## LMCD1 – LIM and cysteine rich domains 1 in Chlorocebus sabaeus

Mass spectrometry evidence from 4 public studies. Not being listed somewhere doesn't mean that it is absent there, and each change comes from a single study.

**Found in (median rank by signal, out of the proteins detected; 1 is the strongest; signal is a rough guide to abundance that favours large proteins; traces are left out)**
Vero E6 cells — no. 1600 of 5100 (2 studies, 1600 to 1700)
COS-7 cells — no. 2300 of 7900 (1 study)
Vero E6 cells (Chlorocebus sabaeus with Severe acute respiratory syndrome coronavirus 2) — no. 2300 of 4400 (3 studies, 1400 to 2500)